Equus caballus SNX4, Sorting nexin 4

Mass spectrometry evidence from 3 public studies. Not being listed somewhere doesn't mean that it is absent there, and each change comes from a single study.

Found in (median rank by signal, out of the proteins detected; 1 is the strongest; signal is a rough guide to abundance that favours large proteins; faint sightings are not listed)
• myofibroblasts — rank 1100 of 3200 (1 study)
• superficial digital flexor tendon — rank 1700 of 4600 (1 study)
• common digital extensor tendon — rank 1600 of 3800 (1 study)
• deep digital flexor tendon — rank 1700 of 3900 (1 study)
• right atrium — rank 2400 of 4800 (1 study)
• left atrium — rank 2400 of 4500 (1 study)
• right ventricle — rank 2500 of 4600 (1 study)
• left ventricle — rank 2700 of 4500 (1 study)